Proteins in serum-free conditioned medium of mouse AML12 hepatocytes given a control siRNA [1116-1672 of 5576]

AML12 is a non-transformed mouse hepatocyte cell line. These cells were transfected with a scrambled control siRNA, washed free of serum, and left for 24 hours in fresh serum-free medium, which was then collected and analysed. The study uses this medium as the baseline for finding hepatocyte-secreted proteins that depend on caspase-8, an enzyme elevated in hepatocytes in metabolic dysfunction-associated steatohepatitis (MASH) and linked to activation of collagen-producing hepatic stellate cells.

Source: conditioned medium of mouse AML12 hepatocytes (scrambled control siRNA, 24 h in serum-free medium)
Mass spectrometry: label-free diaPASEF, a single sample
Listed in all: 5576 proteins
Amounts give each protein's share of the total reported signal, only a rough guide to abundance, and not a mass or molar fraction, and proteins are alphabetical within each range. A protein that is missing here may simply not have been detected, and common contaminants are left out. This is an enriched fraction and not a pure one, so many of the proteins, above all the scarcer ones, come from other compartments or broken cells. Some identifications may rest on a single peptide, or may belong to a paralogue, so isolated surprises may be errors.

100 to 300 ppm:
Aars1: usual location: cytoplasm and nucleus; Aatf: usual location: nucleus and nucleolus; Acaa1a: usual location: peroxisome; Acad11: usual location: peroxisome and mitochondrion; Acbd3: usual location: Golgi and mitochondrion; Actr2: usual location: cytoplasm and cytoskeleton; Adi1: usual location: cytoplasm and nucleus; Aff4: usual location: nucleus and chromosome; Aga: usual location: lysosome; Agfg1: usual location: nucleus and cytoplasmic vesicle; Agrn: usual location: synapse and cell membrane; Agt: usual location: secreted; Ahsa1: usual location: cytoplasm and cytosol; Aimp2: usual location: cytoplasm and cytosol; Akap13: usual location: cytoplasm and cytosol; Akr1c18: usual location: cytoplasm; Aldh9a1: usual location: cytoplasm and cytosol; Anxa13: usual location: apical cell membrane and cell membrane; Ap1b1/Ap2b1: usual location: cytoplasmic vesicle and clathrin-coated vesicle membrane; Ap2a1: usual location: cell membrane and membrane; Ap2a2: usual location: cell membrane and membrane.
Ap2b1: usual location: cell membrane and membrane; Api5: usual location: nucleus and cytoplasm; Aplf: usual location: nucleus and chromosome; Apoe: usual location: secreted and extracellular space; Aprt: usual location: cytoplasm; Arf2: usual location: Golgi; Arhgap17: usual location: membrane and cytoplasm; Arhgef1: usual location: cytoplasm and membrane; Arhgef7: usual location: cell junction and focal adhesion; Arid1a: usual location: nucleus; Arpp19: usual location: cytoplasm; Asah1: usual location: lysosome and secreted; Asns; Atf6b: usual location: endoplasmic reticulum and nucleus; Atic: usual location: cytoplasm and cytosol; Atl3: usual location: endoplasmic reticulum; Atp1b3: usual location: apical cell membrane and basolateral cell membrane; Atp2a2: usual location: endoplasmic reticulum and sarcoplasmic reticulum membrane; Atp5f1b: usual location: mitochondrion; Atp5f1d: usual location: mitochondrion; Atp6ap2: usual location: endoplasmic reticulum and lysosome.
Atxn7l3b: usual location: cytoplasm; B3GNT2: usual location: Golgi; Bacc1: usual location: nucleus; Bag5; Baiap2: usual location: cytoplasm and membrane; Bcas2: usual location: nucleus and nucleolus; Bcl2l13: usual location: mitochondrion; Bcl7c; Bles03; Blvra: usual location: cytoplasm and cytosol; Bod1l: usual location: chromosome; Brcc3dc; Brd3: usual location: nucleus and chromosome; Brd4: usual location: nucleus and chromosome; Brd8: usual location: nucleus; Bsg: usual location: cell membrane and photoreceptor inner segment; Canx: usual location: endoplasmic reticulum and mitochondrion; Capn2: usual location: cytoplasm and cell membrane; Capns1: usual location: cytoplasm and cell membrane; Capza2; Carmil1: usual location: cytoplasm and cytoskeleton.
Cat: usual location: peroxisome; Ccbe1: usual location: secreted; Ccdc137: usual location: chromosome; Ccdc50: usual location: cytoplasm; Ccdc6: usual location: cytoplasm and cytoskeleton; Ccdc9; Ccl20: usual location: secreted; Ccl7: usual location: secreted; Cct4: usual location: cytoplasm and melanosome; Cdc42bpb/Cdc42bpg: usual location: cytoplasm and cell membrane; Cdc42ep1: usual location: endomembrane system and cytoplasm; Cdh17: usual location: cell membrane; Cdk1: usual location: nucleus and cytoplasm; Cfdp1: usual location: chromosome and centromere; Cgn: usual location: cell junction and tight junction; Cgnl1: usual location: cell junction and tight junction; Chchd2: usual location: nucleus and mitochondrion; Chd4: usual location: nucleus and cytoplasm; Cherp: usual location: cytoplasm and perinuclear region; Chmp2a: usual location: late endosome membrane and cytoplasm; Chmp5: usual location: cytoplasm and cytosol.
Chrdl1: usual location: secreted; Ciao2a: usual location: cytoplasm; Ciao2b: usual location: nucleus and cytoplasm; Clint1: usual location: cytoplasm and perinuclear region; Cltc: usual location: cytoplasmic vesicle membrane and membrane; Cndp2: usual location: cytoplasm; Cnot2: usual location: cytoplasm and nucleus; Coa6: usual location: mitochondrion; Col12a1: usual location: secreted and extracellular space; Copa: usual location: cytoplasm and Golgi; Cope: usual location: cytoplasm and Golgi; Copz1: usual location: cytoplasm and Golgi; Cotl1: usual location: cytoplasm and cytoskeleton; Cox17: usual location: mitochondrion and cytoplasm; Cpq: usual location: endoplasmic reticulum and Golgi; Cpsf7: usual location: nucleus and cytoplasm; Crnkl1: usual location: nucleus; Crp: usual location: secreted; Cryz: usual location: cytoplasm; Cs: usual location: mitochondrion; Csde1: usual location: cytoplasm and stress granule.
Cse1l: usual location: cytoplasm and nucleus; Csk: usual location: cytoplasm and cell membrane; Ctcf: usual location: nucleus and nucleoplasm; Ctla2a: usual location: secreted; Ctsa: usual location: lysosome; Ctsh: usual location: lysosome; Custos: usual location: nucleus; Dbn1: usual location: cytoplasm and cell projection; Dcps: usual location: cytoplasm and nucleus; Dctn1: usual location: cytoplasm and cytoskeleton; Dctn6: usual location: cytoplasm and cytoskeleton; Dctpp1: usual location: cytoplasm and cytosol; Ddb1: usual location: cytoplasm and nucleus; Ddt: usual location: cytoplasm; Ddx19a: usual location: cytoplasm and nucleus; Ddx41: usual location: nucleus and cytoplasm; Denr: usual location: cytoplasm; Dhx15: usual location: nucleus and nucleolus; Dhx9: usual location: nucleus and nucleoplasm; Dido1: usual location: cytoplasm and nucleus; Dkc1: usual location: nucleus and nucleolus.
Dlgap1: usual location: cell membrane and postsynaptic density; Dnpep: usual location: cytoplasm; Dnttip2: usual location: nucleus and nucleolus; Dohh; Dpp3: usual location: cytoplasm and cytosol; Dpysl2: usual location: cytoplasm and cytosol; Dync1h1: usual location: cytoplasm and cytoskeleton; Dync1li1: usual location: cytoplasm and chromosome; Ebna1bp2: usual location: nucleus and nucleolus; Echs1: usual location: mitochondrion; Edc4: usual location: cytoplasm and p-body; Eea1: usual location: cytoplasm and early endosome membrane; Eefsec: usual location: cytoplasm and nucleus; Ehd2/Ehd1: usual location: cell membrane and membrane; Eif2a; Eif2ak2: usual location: cytoplasm and nucleus; Eif3b: usual location: cytoplasm and stress granule; Eif3e: usual location: cytoplasm and nucleus; Eif3f: usual location: cytoplasm; Eif3h: usual location: cytoplasm; Eif3k: usual location: nucleus and cytoplasm.
Eif3l: usual location: cytoplasm; Eif3m: usual location: cytoplasm; Eif4e: usual location: cytoplasm and p-body; Eif4g2; Eipr1: usual location: Golgi; Epb41: usual location: nucleus and cytoplasm; Eps15l1: usual location: cell membrane and nucleus; Eps8l2: usual location: cytoplasm and cell projection; Erbin: usual location: cell junction and hemidesmosome; Erc1: usual location: cytoplasm and cytoskeleton; Ercc5: usual location: nucleus and chromosome; Etfa: usual location: mitochondrion; Exosc6: usual location: cytoplasm and nucleus; Exosc8: usual location: cytoplasm and nucleus; Ezh2: usual location: nucleus and chromosome; FAM120A: usual location: cytoplasm and cell membrane; Fam20c: usual location: Golgi and secreted; Farsa: usual location: cytoplasm; Fgfr4: usual location: cell membrane and endosome; Fip1l1: usual location: nucleus; Fkbp2: usual location: endoplasmic reticulum.
Flnc: usual location: cytoplasm and membrane; Flt4/Mapk1/Mapk3: usual location: cell membrane and cytoplasm; Frg1: usual location: nucleus and cajal body; Frmd4a: usual location: cytoplasm and cytoskeleton; Fv4; Fxr2: usual location: cytoplasm and cytoplasmic ribonucleoprotein granule; G3bp2: usual location: cytoplasm and stress granule; Gaa: usual location: lysosome; Gabpa: usual location: nucleus; Gabpb1: usual location: nucleus; Gak: usual location: cytoplasm and perinuclear region; Galns: usual location: lysosome; Gatad2a: usual location: nucleus and chromosome; Gatd1: usual location: secreted and early endosome; Gemin5: usual location: nucleus and nucleoplasm; Get3: usual location: cytoplasm and endoplasmic reticulum; Gfra1: usual location: cell membrane and Golgi; Gipc1: usual location: cytoplasm and membrane; Glod4: usual location: mitochondrion; Glrx5: usual location: mitochondrion; Gltp: usual location: cytoplasm.
Glyr1: usual location: nucleus and chromosome; Gm2a: usual location: lysosome; Gmfg; Gna13: usual location: membrane and melanosome; Gnl3: usual location: nucleus and nucleolus; Gorasp2: usual location: Golgi and endoplasmic reticulum; Gpatch11: usual location: chromosome and centromere; Gripap1: usual location: early endosome membrane and recycling endosome membrane; Gspt1; Gss; Gsta2/Gsta1; Guca2a: usual location: secreted; Gyg1: usual location: cytoplasm and nucleus; H2-D1/H2-Q8: usual location: membrane; Hdac1/Hdac2: usual location: nucleus; Hdgfl2: usual location: cytoplasm and nucleus; Hmox2: usual location: microsome membrane and endoplasmic reticulum; Homer3: usual location: cytoplasm and postsynaptic density; Hs1bp3; Hspa13: usual location: microsome and endoplasmic reticulum; Hspa5: usual location: endoplasmic reticulum and melanosome.
Hspbp1; Htatsf1: usual location: nucleus and chromosome; Htra1: usual location: cell membrane and secreted; Hyou1: usual location: endoplasmic reticulum; Idh1: usual location: cytoplasm and cytosol; Idh2: usual location: mitochondrion; Ifi211: usual location: nucleus; Igbp1: usual location: cytoplasm; Igfbp5: usual location: secreted and cytoplasm; Ik: usual location: nucleus and nucleoplasm; Ilkap: usual location: cytoplasm; Immt: usual location: mitochondrion; Ints1: usual location: nucleus; Ipo5: usual location: cytoplasm and nucleus; Ipo9: usual location: cytoplasm and nucleus; Isyna1: usual location: cytoplasm; Itpa: usual location: cytoplasm; Kars1: usual location: cytoplasm and cytosol; Kiaa0319l: usual location: cytoplasmic granule membrane and Golgi; Kif2a: usual location: cytoplasm and cytoskeleton; Kpna2: usual location: cytoplasm and nucleus.
Krt20; Lactb2: usual location: mitochondrion; Lama5: usual location: secreted and extracellular space; Lamc1: usual location: secreted and extracellular space; Lamtor3: usual location: late endosome membrane; Lemd2: usual location: nucleus and cytoplasm; Lemd3: usual location: nucleus; Letm1: usual location: mitochondrion; Lgals2; Lgals3: usual location: cytoplasm and nucleus; Lima1: usual location: cytoplasm and cell junction; Loxl4: usual location: secreted and extracellular space; Lrrfip2; Luc7l; Lztfl1: usual location: cytoplasm; Maged1: usual location: nucleus and cytoplasm; Mak16: usual location: nucleus and nucleolus; Man1a1: usual location: Golgi; Map1b: usual location: cytoplasm and cytoskeleton; Map7d1: usual location: cytoplasm and cytoskeleton; Marcksl1: usual location: cytoplasm and cytoskeleton.
Mat2b; Mavs: usual location: mitochondrion and peroxisome; Mbnl2: usual location: nucleus and cytoplasm; Mcm4: usual location: nucleus and chromosome; Mdc1: usual location: nucleus and chromosome; Metap2: usual location: cytoplasm; Mettl26; Mfap1a/Mfap1b: usual location: nucleus; Mia2: usual location: endoplasmic reticulum; Mia3: usual location: endoplasmic reticulum; Mix23; Mphosph8: usual location: nucleus and chromosome; Mprip: usual location: cytoplasm and cytoskeleton; Mri1: usual location: cytoplasm and nucleus; Mrrf: usual location: mitochondrion; Mt2; Mta1/Mta2: usual location: nucleus and cytoplasm; Mtfr1: usual location: mitochondrion; Mthfd1: usual location: cytoplasm; Mycbp: usual location: cytoplasm and nucleus; Myl4.
Myo1e: usual location: cytoplasm and cell junction; Myo9b: usual location: cytoplasm and cell cortex; Nat10: usual location: nucleus and nucleolus; Nck2/Nck1: usual location: cytoplasm and endoplasmic reticulum; Ncor2: usual location: nucleus; Nectin1: usual location: cell membrane and cell junction; Nedd4l: usual location: cytoplasm and Golgi; Nenf: usual location: secreted and extracellular space; Nmt1: usual location: cytoplasm and cytosol; Noc2l: usual location: nucleus and nucleoplasm; Noc3l: usual location: nucleus and nucleolus; Nol6: usual location: nucleus and nucleolus; Nop16: usual location: nucleus and nucleolus; Nop2: usual location: nucleus and nucleolus; Notch2: usual location: cell membrane and nucleus; Npnt: usual location: secreted and extracellular space; Nptn: usual location: cell membrane and postsynaptic density; Nucks1: usual location: nucleus and chromosome; Nudt21: usual location: nucleus and cytoplasm; Nup62: usual location: nucleus and nuclear pore complex; Nup93: usual location: nucleus and nuclear pore complex.
Nup98: usual location: nucleus and nuclear pore complex; Oga: usual location: cytoplasm and nucleus; Ola1: usual location: cytoplasm and nucleus; Os9: usual location: endoplasmic reticulum; Oxr1: usual location: mitochondrion and nucleus; Pacsin2: usual location: cytoplasm and cytoskeleton; Pafah1b1: usual location: cytoplasm and cytoskeleton; Pak3: usual location: cytoplasm; Palm: usual location: cell membrane and cell projection; Papola: usual location: nucleus; Pbdc1; Pbrm1: usual location: nucleus; Pdcd6: usual location: endoplasmic reticulum and cytoplasmic vesicle; Pde1a: usual location: cell projection and cilium; Pdia4: usual location: endoplasmic reticulum and melanosome; Pdxk: usual location: cytoplasm and cytosol; Pdzd11: usual location: cytoplasm and cell junction; Pepd; Pgd: usual location: cytoplasm; Phf14: usual location: nucleus and chromosome; Phf6: usual location: nucleus and nucleolus.
Phip: usual location: nucleus; Phldb1; Phpt1: usual location: cytoplasm; Picalm: usual location: cell membrane and membrane; Pkn2: usual location: cytoplasm and nucleus; Plaur: usual location: cell membrane and secreted; Plcd1; Plcl2: usual location: cytoplasm; Plekho2; Plod1: usual location: rough endoplasmic reticulum membrane; Plrg1: usual location: nucleus; Pls3: usual location: cytoplasm; Plxnb2: usual location: cell membrane; Poldip3: usual location: nucleus and cytoplasm; Ppfibp1: usual location: cytoplasm and cell cortex; Ppih: usual location: nucleus and cytoplasm; Ppil4: usual location: nucleus; Ppm1b: usual location: cytoplasm and cytosol; Ppp1r12c: usual location: cytoplasm and cytoskeleton; Ppp1r7: usual location: nucleus; Ppp1r9b: usual location: cytoplasm and cytoskeleton.
Ppp2r2a; Ppp4r3b: usual location: cytoplasm and cytoskeleton; Ppp6r3: usual location: cytoplasm and nucleus; Prep: usual location: cytoplasm; Prkaa1: usual location: cytoplasm and nucleus; Prkar1a: usual location: cell membrane; Prmt5: usual location: cytoplasm and nucleus; Pros1: usual location: secreted; Prpf19: usual location: nucleus and nucleoplasm; Prpf4: usual location: nucleus; Prpf40b/Prpf40a: usual location: nucleus; Prpf6: usual location: nucleus and nucleoplasm; Prpf8: usual location: nucleus; Prpsap2/Prpsap1; Prrc2a: usual location: cytoplasm and nucleus; Prune1: usual location: cytoplasm and nucleus; Psma3: usual location: cytoplasm and nucleus; Psma4: usual location: cytoplasm and nucleus; Psma6: usual location: cytoplasm and nucleus; Psmb3: usual location: cytoplasm and nucleus; Psmc4: usual location: cytoplasm and nucleus.
Psmc5: usual location: cytoplasm and nucleus; Psmc6: usual location: cytoplasm and nucleus; Psmd13; Psmd6; Psme3ip1: usual location: nucleus; Psmg1: usual location: cytoplasm and endoplasmic reticulum; Ptbp2: usual location: nucleus; Ptpn11: usual location: cytoplasm; Ptpn12: usual location: cytoplasm and cell junction; Ptprg: usual location: membrane; Pura: usual location: nucleus; Purb: usual location: nucleus; Pus10: usual location: nucleus and cytoplasm; Pus7: usual location: nucleus; Pxk: usual location: cytoplasm and cell membrane; Pym1: usual location: cytoplasm and nucleus; Uncharacterized protein FLJ45252 homolog (Q6PIU9); Ester hydrolase C11orf54 homolog (Q91V76): usual location: nucleus and cytoplasm; UPF0235 protein C15orf40 homolog (Q9CRC3); UPF0690 protein C1orf52 homolog (Q9CWU4); Rab1a: usual location: Golgi and endoplasmic reticulum.
Rab5c: usual location: cell membrane and early endosome membrane; Rab6a: usual location: Golgi and cytoplasmic vesicle; Rabep1: usual location: cytoplasm and early endosome; Rabep2: usual location: cytoplasm and early endosome; Ralb: usual location: cell membrane and midbody; Ramac: usual location: nucleus; Ranbp2: usual location: nucleus and nuclear pore complex; Rangap1: usual location: cytoplasm and nucleus; Rap1b: usual location: cell membrane and cytoplasm; Rbbp6: usual location: nucleus and nucleolus; Rbbp7: usual location: nucleus; Rbm12: usual location: nucleus; Rbm15: usual location: nucleus and nucleoplasm; Rbm25: usual location: nucleus and cytoplasm; Rbm26; Rbm27: usual location: cytoplasm and nucleus; Rbm33: usual location: nucleus and cytoplasm; Rbm5: usual location: nucleus; Rbms2/Rbms1: usual location: nucleus; Relch: usual location: recycling endosome and Golgi; Reps1: usual location: membrane and clathrin-coated pit.
Rhoa: usual location: cell membrane and cytoplasm; Rif1: usual location: nucleus and chromosome; Rnf114: usual location: cytoplasm and nucleus; Rnf213: usual location: cytoplasm and cytosol; Rnf214; Rnmt: usual location: nucleus; Rpl19: usual location: cytoplasm; Rpl22l1; Rpl24: usual location: cytoplasm; Rpl35a: usual location: cytoplasm; Rpl7: usual location: cytoplasm; Rps15a: usual location: cytoplasm and nucleus; Rps2: usual location: cytoplasm and nucleus; Rrp1: usual location: nucleus and nucleolus; Rrp12: usual location: nucleus and nucleolus; Rrp9: usual location: nucleus and nucleolus; Rtcb: usual location: nucleus and cytoplasm; Ruvbl2: usual location: nucleus and nucleoplasm; Safb2: usual location: cytoplasm and nucleus; Sarg: usual location: cytoplasm; Sart3: usual location: nucleus and nucleoplasm.
Scaf8: usual location: nucleus; Scrib: usual location: cell membrane and cell junction; Sdc1: usual location: membrane and secreted; Sde2: usual location: nucleus and cytoplasm; Sdhaf2: usual location: mitochondrion; Sec31a: usual location: cytoplasm and cytoplasmic vesicle; Selenbp1: usual location: nucleus and cytoplasm; Serpini1: usual location: secreted and cytoplasmic vesicle; Sf3a2: usual location: nucleus; Sf3b5: usual location: nucleus; Sh3gl1: usual location: cytoplasm and early endosome membrane; Sh3pxd2b: usual location: cytoplasm and cell projection; Shank2: usual location: apical cell membrane and cytoplasm; Shmt1: usual location: cytoplasm; Shoc2: usual location: cytoplasm and nucleus; Siae: usual location: lysosome and cytoplasm; Sin3a: usual location: nucleus and nucleolus; Slain2: usual location: cytoplasm and cytoskeleton; Slc12a2: usual location: basolateral cell membrane; Slc3a2: usual location: apical cell membrane and cell membrane; Slc7a6os: usual location: cytoplasm and nucleus.
Smarca2: usual location: nucleus; Smarcc2: usual location: nucleus; Smc1a: usual location: nucleus and chromosome; Smoc1: usual location: secreted and extracellular space; Smoc2: usual location: secreted and extracellular space; Snrpd1: usual location: cytoplasm and cytosol; Snw1: usual location: nucleus; Snx4: usual location: early endosome and early endosome membrane; Sox4: usual location: nucleus; Spats2: usual location: cytoplasm; Specc1l: usual location: cytoplasm and cytoskeleton; Spout1: usual location: cytoplasm and cytoskeleton; Srek1ip1; Srprb: usual location: endoplasmic reticulum; Stam2/Stam: usual location: cytoplasm and early endosome membrane; Stambp: usual location: nucleus and membrane; Stard10: usual location: cell projection and cilium; Stau1: usual location: cytoplasm and rough endoplasmic reticulum; Strap: usual location: cytoplasm and nucleus; Strip1: usual location: cytoplasm; Stx8: usual location: membrane.
Sub1: usual location: nucleus; Suds3: usual location: nucleus; Sugt1: usual location: cytoplasm and nucleus; Svil: usual location: cell membrane and cytoplasm; Szrd1; Tars1: usual location: cytoplasm; Tax1bp3: usual location: cytoplasm and nucleus; Tbc1d10b: usual location: cytoplasm; Tfip11: usual location: cytoplasm and nucleus; Tgfbr1: usual location: cell membrane and cell junction; Thoc3: usual location: nucleus; Timm50: usual location: mitochondrion; Tnfrsf1a: usual location: cell membrane and Golgi; Tnpo1: usual location: cytoplasm and nucleus; Tom1l2; Tomm20: usual location: mitochondrion; Tp53rkb: usual location: nucleus; Tpmt: usual location: cytoplasm; Tra2a: usual location: nucleus; Trip10: usual location: cytoplasm and cytoskeleton; Trip6: usual location: cytoplasm and cytoskeleton.
Trir; Ttll12: usual location: cytoplasm and midbody; Tubb3: usual location: cytoplasm and cytoskeleton; Tubb4a: usual location: cytoplasm and cytoskeleton; Tufm: usual location: mitochondrion; Twsg1: usual location: secreted; Txlna; Txndc5: usual location: endoplasmic reticulum; Ubac2: usual location: endoplasmic reticulum; Ube2d2b; Ube2h; Ube2m; Ubl4a: usual location: cytoplasm and cytosol; Ubqln4: usual location: nucleus and cytoplasm; Uchl5: usual location: cytoplasm and nucleus; Uhrf2: usual location: nucleus and chromosome; Utp3: usual location: nucleus and nucleolus; Vbp1: usual location: cytoplasm and nucleus; Vps28: usual location: cell membrane and late endosome membrane; Vps29: usual location: cytoplasm and membrane; Vps35: usual location: cytoplasm and membrane.
Vps37c: usual location: late endosome membrane; Vti1a: usual location: Golgi; Vti1b: usual location: early endosome membrane and late endosome membrane; Wasf2: usual location: cytoplasm and cytoskeleton; Wbp4: usual location: nucleus; Wdr33: usual location: nucleus; Wdr43: usual location: nucleus and nucleolus; Wdr46: usual location: nucleus and nucleolus; Wdr77: usual location: nucleus and cytoplasm; Wfs1: usual location: endoplasmic reticulum and cytoplasmic vesicle; Wiz: usual location: nucleus; Xab2: usual location: nucleus; Xrcc5: usual location: nucleus and nucleolus; Xrcc6: usual location: nucleus and chromosome; Yap1: usual location: cytoplasm and nucleus; Ylpm1: usual location: nucleus; Yy1: usual location: nucleus and cytoplasm; Zc2hc1a; Zc3h13: usual location: nucleus and nucleoplasm; Zfyve16: usual location: cytoplasm and early endosome membrane; Znf207: usual location: nucleus and chromosome.
Znf830: usual location: nucleus and chromosome.

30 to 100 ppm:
Ablim1: usual location: cytoplasm and cytoskeleton; Ahcyl1: usual location: endoplasmic reticulum and cytoplasm; Arpc1b: usual location: cytoplasm and cytoskeleton; Bub3: usual location: nucleus and chromosome; Ccar2: usual location: nucleus and cytoplasm; Cfl2: usual location: nucleus and cytoplasm; Cxadr: usual location: cell membrane and basolateral cell membrane; Epb41l1: usual location: cytoplasm and cytoskeleton.
Fxn: usual location: mitochondrion and cytoplasm; Gtf3c1: usual location: nucleus; Hddc2; Hnrnpll; Irf2bpl: usual location: nucleus; Met: usual location: membrane; Npepps: usual location: cytoplasm and cytosol; Nsrp1: usual location: nucleus.
Nudt4: usual location: cytoplasm; Parp1: usual location: chromosome and nucleus; Pes1: usual location: nucleus and nucleolus; Plekhg3: usual location: cytoplasm and cytoskeleton; Ppme1; Pwp1: usual location: nucleus and nucleolus; Rad21: usual location: nucleus and chromosome; Rbm22: usual location: nucleus and cytoplasm.
Rpl15: usual location: cytoplasm; Sh3d19: usual location: cytoplasm; Smc3: usual location: nucleus and chromosome; Snx3/Snx12: usual location: early endosome and cytoplasmic vesicle; Sod2: usual location: mitochondrion; Triap1: usual location: mitochondrion; Tubb6/Tubb3: usual location: cytoplasm and cytoskeleton.